**dmac2l (ATP synthase subunit s, mitochondrial), Danio rerio [Q7ZV27]**

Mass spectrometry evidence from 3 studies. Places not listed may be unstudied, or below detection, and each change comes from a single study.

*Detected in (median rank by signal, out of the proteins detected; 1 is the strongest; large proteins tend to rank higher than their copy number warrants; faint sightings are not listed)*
* sperm: #890 of 4700 (1 study)
* embryo: #2300 of 3800 (1 study)
* liver: #2700 of 5200 (1 study)